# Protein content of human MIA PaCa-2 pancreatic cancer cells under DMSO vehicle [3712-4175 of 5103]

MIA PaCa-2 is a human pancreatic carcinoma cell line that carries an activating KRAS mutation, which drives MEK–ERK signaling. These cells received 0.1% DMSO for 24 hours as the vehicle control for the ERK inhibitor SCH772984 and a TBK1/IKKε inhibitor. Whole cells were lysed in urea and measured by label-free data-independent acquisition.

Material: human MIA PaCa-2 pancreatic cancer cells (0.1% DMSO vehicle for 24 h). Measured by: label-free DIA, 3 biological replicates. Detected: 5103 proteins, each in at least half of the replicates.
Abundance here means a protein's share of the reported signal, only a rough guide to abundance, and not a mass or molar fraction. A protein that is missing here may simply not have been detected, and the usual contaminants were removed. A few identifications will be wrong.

* RAD51AP1: 17 ppm
* OTUD7B: 17 ppm
* CCDC50: 17 ppm
* WDR62: 17 ppm
* SRGN: 17 ppm
* INTS5: 17 ppm
* TMEM245: 17 ppm
* RABGAP1: 17 ppm
* GMPR2: 17 ppm
* TCAF1: 17 ppm
* TERF2: 17 ppm
* C5orf22: 17 ppm
* MAN2B1: 17 ppm
* GTF2H1: 17 ppm
* RRAS2: 17 ppm
* NPC1: 17 ppm
* ABHD16A: 17 ppm
* EIF1AD: 17 ppm
* FAM114A2: 17 ppm
* RNASEH1: 17 ppm
* ZNF768: 17 ppm
* MALSU1: 17 ppm
* HAX1: 17 ppm
* RB1: 17 ppm
* FAM91A1: 17 ppm
* MEN1: 17 ppm
* PIK3C3: 17 ppm
* MPHOSPH8: 17 ppm
* TRAPPC11: 17 ppm
* HMOX1: 17 ppm
* PAPSS1: 17 ppm
* MRPS31: 17 ppm
* MAZ: 17 ppm
* HMGN3: 17 ppm
* SHPK: 17 ppm
* HTT: 17 ppm
* TMEM106B: 17 ppm
* DCTD: 17 ppm
* KLK6: 17 ppm
* CACTIN: 17 ppm
* MAGED1: 17 ppm
* C1orf52: 17 ppm
* CALCOCO2: 17 ppm
* ODR4: 17 ppm
* RAB8B: 17 ppm
* MORC3: 17 ppm
* PCCA: 17 ppm
* SENP5: 17 ppm
* DGUOK: 17 ppm
* PTPMT1: 17 ppm
* SGF29: 17 ppm
* POLR3D: 17 ppm
* PSEN1: 17 ppm
* PPP6R2: 17 ppm
* PTCD1: 17 ppm
* ZMYM2: 17 ppm
* PRCC: 17 ppm
* SMAD3: 17 ppm
* NSD2: 17 ppm
* SLC33A1: 16 ppm
* TRAPPC4: 16 ppm
* VPS33A: 16 ppm
* SGPL1: 16 ppm
* QRSL1: 16 ppm
* NMNAT1: 16 ppm
* TFB1M: 16 ppm
* HELLS: 16 ppm
* CDK2AP1: 16 ppm
* MPG: 16 ppm
* NOMO1: 16 ppm
* BRI3BP: 16 ppm
* PEX19: 16 ppm
* AFAP1: 16 ppm
* CPNE9: 16 ppm
* JADE2: 16 ppm
* RPAP1: 16 ppm
* ERCC1: 16 ppm
* CD46: 16 ppm
* TRIM24: 16 ppm
* TSEN34: 16 ppm
* CNOT3: 16 ppm
* SNX4: 16 ppm
* KAT8: 16 ppm
* ZNF318: 16 ppm
* UQCC3: 16 ppm
* CMTM7: 16 ppm
* FOXJ3: 16 ppm
* NT5C2: 16 ppm
* STMN3: 16 ppm
* ATG5: 16 ppm
* SNAPIN: 16 ppm
* FAIM: 16 ppm
* MMACHC: 16 ppm
* NOTCH1: 16 ppm
* HIF1AN: 16 ppm
* CENPB: 16 ppm
* HIKESHI: 16 ppm
* EI24: 16 ppm
* GALNT1: 16 ppm
* ATP2C1: 16 ppm
* ATXN2: 16 ppm
* HOMER3: 16 ppm
* NFRKB: 16 ppm
* DHRS11: 16 ppm
* CPS1: 16 ppm
* PEX5: 16 ppm
* MTO1: 16 ppm
* YTHDC2: 16 ppm
* ACBD5: 16 ppm
* PRKAR2B: 16 ppm
* FANCI: 16 ppm
* NUDT10/NUDT11: 16 ppm
* OMA1: 16 ppm
* PNKP: 16 ppm
* VCPIP1: 16 ppm
* RNF113A: 16 ppm
* FAM83D: 16 ppm
* AKT2: 16 ppm
* VPS53: 16 ppm
* IRF3: 16 ppm
* CKAP2: 16 ppm
* CUL5: 16 ppm
* COMMD10: 16 ppm
* TDP2: 16 ppm
* NDUFS4: 16 ppm
* PHC2: 16 ppm
* TMEM256: 16 ppm
* CLASRP: 16 ppm
* LPP: 16 ppm
* ICMT: 16 ppm
* UNC119B: 16 ppm
* SEC22A: 16 ppm
* KLF16: 15 ppm
* MOSPD2: 15 ppm
* CWC25: 15 ppm
* CISD1: 15 ppm
* XXYLT1: 15 ppm
* TMEM30A: 15 ppm
* PIGU: 15 ppm
* GOPC: 15 ppm
* MRS2: 15 ppm
* SOS1: 15 ppm
* FAM234A: 15 ppm
* MTCL1: 15 ppm
* ARMC8: 15 ppm
* SLC35A2: 15 ppm
* GRPEL2: 15 ppm
* USP47: 15 ppm
* EPPK1: 15 ppm
* SLC39A6: 15 ppm
* NDUFB1: 15 ppm
* MRPL55: 15 ppm
* ARAF: 15 ppm
* ERI3: 15 ppm
* TTL: 15 ppm
* S100A16: 15 ppm
* TM7SF2: 15 ppm, seen in 2 of 3
* EPN2: 15 ppm
* STRIP1: 15 ppm
* CADM2: 15 ppm
* TNFAIP2: 15 ppm
* WDR41: 15 ppm
* FSCN1: 15 ppm
* TIMM17A: 15 ppm
* TOR3A: 15 ppm
* DDAH2: 15 ppm
* CAMK2G: 15 ppm
* DHRS1: 15 ppm
* NHERF2: 15 ppm
* TLE5: 15 ppm
* NMT2: 15 ppm
* TRMT61B: 15 ppm
* COX16: 15 ppm
* AGPAT3: 15 ppm
* TAF5: 15 ppm
* PDK3: 15 ppm
* SNX18: 15 ppm
* MORF4L1: 15 ppm
* STX5: 15 ppm
* DAGLB: 15 ppm
* PIGG: 15 ppm
* INO80C: 15 ppm
* ORMDL2/ORMDL1: 15 ppm
* MBD1: 15 ppm
* UPF2: 15 ppm
* CCNL1: 15 ppm
* ACTR6: 15 ppm
* SIAE: 15 ppm
* PCLAF: 15 ppm
* BTAF1: 15 ppm
* STK3: 15 ppm
* KNTC1: 15 ppm
* UBE2B: 15 ppm
* UBE2G1: 15 ppm
* RIOK1: 15 ppm
* DUS2: 15 ppm
* BCAM: 15 ppm
* RHOT1: 15 ppm
* METTL16: 15 ppm
* CD276: 15 ppm
* TMEM14C: 15 ppm
* CENPV: 15 ppm
* TRIM32: 15 ppm
* UBXN6: 15 ppm
* RREB1: 15 ppm
* KIF15: 15 ppm
* CAAP1: 15 ppm
* NKTR: 15 ppm
* STRN4: 15 ppm
* CDK11A: 15 ppm
* GRAMD1B: 14 ppm
* LUZP1: 14 ppm
* APOBEC3F: 14 ppm
* DERL2: 14 ppm
* MRM1: 14 ppm
* Q6ZSR9 (Uncharacterized protein FLJ45252): 14 ppm
* AXL: 14 ppm
* PTK2: 14 ppm
* PALM: 14 ppm
* CSNK1D: 14 ppm
* WDR48: 14 ppm
* MFSD10: 14 ppm
* WDR11: 14 ppm
* MTARC2: 14 ppm
* KGD4: 14 ppm
* SIK3: 14 ppm
* LONP2: 14 ppm
* ZBTB21: 14 ppm
* TRAPPC1: 14 ppm
* PPDPF: 14 ppm
* TACC3: 14 ppm
* MRPL48: 14 ppm
* GOLM2: 14 ppm
* FBXO7: 14 ppm
* CLN6: 14 ppm
* NSD3: 14 ppm
* QPCTL: 14 ppm
* METTL1: 14 ppm
* PRPF39: 14 ppm
* B3GAT3: 14 ppm
* NPAT: 14 ppm
* NSMCE1: 14 ppm
* AEBP2: 14 ppm
* BRWD1: 14 ppm
* SDHD: 14 ppm
* NUP42: 14 ppm
* TELO2: 14 ppm
* PPIC: 14 ppm
* MAEA: 14 ppm
* FTL: 14 ppm
* ZNF609: 14 ppm
* DPH2: 14 ppm
* MED27: 14 ppm
* FARP2: 14 ppm
* FNDC3A: 14 ppm
* ATF7: 14 ppm
* ARFGAP3: 14 ppm
* ASPM: 14 ppm
* RUSF1: 14 ppm
* SRC: 14 ppm
* CEBPB: 14 ppm
* MBP: 14 ppm
* TASOR2: 14 ppm
* NAT14: 14 ppm
* MACROH2A2: 14 ppm
* NUDT16: 14 ppm
* KCNN4: 14 ppm
* SLC25A32: 14 ppm
* PARP4: 14 ppm
* F11R: 14 ppm, seen in 2 of 3
* STIM1: 14 ppm
* EMC8: 14 ppm
* CHCHD6: 14 ppm
* SPRY2: 14 ppm
* PYURF: 14 ppm
* SLC4A7: 14 ppm
* FKBP15: 14 ppm
* GOLGA1: 14 ppm
* MRPS15: 14 ppm
* ID1: 14 ppm
* SLC30A9: 14 ppm
* KIFAP3: 13 ppm
* AARSD1: 13 ppm
* TOM1: 13 ppm
* TNFRSF1A: 13 ppm
* WIPI2: 13 ppm
* SLC25A20: 13 ppm
* GSKIP: 13 ppm
* SELENOT: 13 ppm
* ARIH2: 13 ppm
* TMEM209: 13 ppm
* AAGAB: 13 ppm
* MAGED2: 13 ppm
* UBE2Q1: 13 ppm
* INTS6: 13 ppm
* EYA3: 13 ppm
* GALNS: 13 ppm
* GRAMD2B: 13 ppm
* NFATC2IP: 13 ppm
* SDHAF2: 13 ppm
* CCDC25: 13 ppm
* ARHGEF6: 13 ppm
* UQCC1: 13 ppm
* BAIAP2L1: 13 ppm
* THEM4: 13 ppm
* GOLGA7: 13 ppm
* VPS11: 13 ppm
* RB1CC1: 13 ppm
* PDCL: 13 ppm
* BCL7B: 13 ppm
* CCDC22: 13 ppm
* NES: 13 ppm
* SETD3: 13 ppm
* LRBA: 13 ppm
* QRICH1: 13 ppm
* ASPHD1: 13 ppm
* WFS1: 13 ppm
* PDCD2: 13 ppm
* FAM20B: 13 ppm
* MYO6: 13 ppm
* BICD1: 13 ppm
* SINHCAF: 13 ppm
* SLC35E1: 13 ppm
* UXS1: 13 ppm
* TMEM259: 13 ppm
* DPCD: 13 ppm
* GATD1: 13 ppm
* ZNF330: 13 ppm
* PAXBP1: 13 ppm
* TTC19: 13 ppm
* RSPRY1: 13 ppm
* CCNC: 13 ppm
* PPFIBP1: 13 ppm
* PDRG1: 13 ppm
* TYSND1: 13 ppm
* C5orf24: 13 ppm
* ZC3H7A: 13 ppm
* ZWINT: 13 ppm
* BIRC5: 13 ppm
* ANKLE2: 13 ppm
* DNAH5: 13 ppm, seen in 2 of 3
* PDXDC1: 13 ppm
* ITSN1: 13 ppm
* GOLT1B: 13 ppm
* GLMN: 13 ppm
* APOL2: 13 ppm
* TNFRSF10B: 13 ppm
* SMC6: 13 ppm
* ABI2: 13 ppm
* IVNS1ABP: 13 ppm
* THUMPD3: 13 ppm
* ILK: 13 ppm
* ERGIC2: 13 ppm
* ABCC4: 13 ppm
* VPS51: 13 ppm
* NUDT12: 13 ppm
* PANK4: 13 ppm
* SDHAF3: 13 ppm
* PAIP2: 13 ppm
* LRRC41: 12 ppm
* ZCRB1: 12 ppm
* HOOK3: 12 ppm
* NEDD4: 12 ppm
* ZNF622: 12 ppm
* CCNL2: 12 ppm
* FASTKD1: 12 ppm
* MAN1B1: 12 ppm
* SUN2: 12 ppm
* CDIPT: 12 ppm
* MON2: 12 ppm
* ITM2C: 12 ppm
* ANKRD28: 12 ppm
* NSRP1: 12 ppm
* HIRA: 12 ppm
* YIPF3: 12 ppm
* PPM1B: 12 ppm
* ARK2N: 12 ppm
* SLMAP: 12 ppm
* NRM: 12 ppm
* OXNAD1: 12 ppm
* FAM210A: 12 ppm
* C6orf89: 12 ppm
* MPRIP: 12 ppm
* MGMT: 12 ppm
* RAB4A: 12 ppm
* USP15: 12 ppm
* CCNA2: 12 ppm
* RAB31: 12 ppm
* BAG5: 12 ppm
* POM121: 12 ppm
* SEL1L: 12 ppm
* ZCCHC9: 12 ppm
* ATPSCKMT: 12 ppm
* BCL2L1: 12 ppm
* COPRS: 12 ppm
* NABP2: 12 ppm
* SSBP3: 12 ppm
* THG1L: 12 ppm
* NFAT5: 12 ppm
* INTS14: 12 ppm
* CCDC117: 12 ppm
* TTF1: 12 ppm
* ASF1B: 12 ppm
* ALG6: 12 ppm
* MXRA7: 12 ppm
* TEFM: 12 ppm
* SYT1: 12 ppm
* WASL: 12 ppm
* INPP5K: 12 ppm
* TAF6L: 12 ppm
* RGS10: 12 ppm
* DUSP11: 12 ppm
* DNLZ: 12 ppm
* PPP3R1: 12 ppm
* CLASP2: 12 ppm
* IKBKG: 12 ppm
* TTC9C: 12 ppm
* BICRA: 12 ppm
* SURF2: 12 ppm
* CDCA3: 12 ppm
* ZNF787: 12 ppm
* SIRT2: 12 ppm
* NOS1AP: 12 ppm
* USP13: 12 ppm
* UBE2J1: 12 ppm
* DROSHA: 12 ppm
* ATP6V1D: 12 ppm
* ALG3: 12 ppm
* GON4L: 12 ppm
* SMC5: 12 ppm
* ADD1: 12 ppm
* PHRF1: 12 ppm
* C2orf69: 12 ppm
* ABCC1: 12 ppm
* MELTF: 12 ppm
* EIF2B2: 12 ppm
* ARL6IP6: 12 ppm
* LRRC8A: 12 ppm
* MAD2L2: 12 ppm
* ADAM15: 12 ppm
* NAGA: 12 ppm
* RAB11FIP1: 12 ppm
* FN3K: 12 ppm
* ANAPC2: 12 ppm
* ATP6V1F: 12 ppm
* WDR91: 12 ppm
* PCYOX1L: 12 ppm
* MMAB: 12 ppm
* GTF2A2: 11 ppm
* GLT8D1: 11 ppm
* INTS8: 11 ppm
* SLC5A3: 11 ppm
* EFNB1: 11 ppm
* NOTCH2: 11 ppm
* CCDC127: 11 ppm
* AGAP3: 11 ppm
* MRPL30: 11 ppm
* DNER: 11 ppm
* MAN1A2: 11 ppm
* RPP25L: 11 ppm
* MTERF4: 11 ppm
* UBE4B: 11 ppm
* CHPF: 11 ppm
* BOLA3: 11 ppm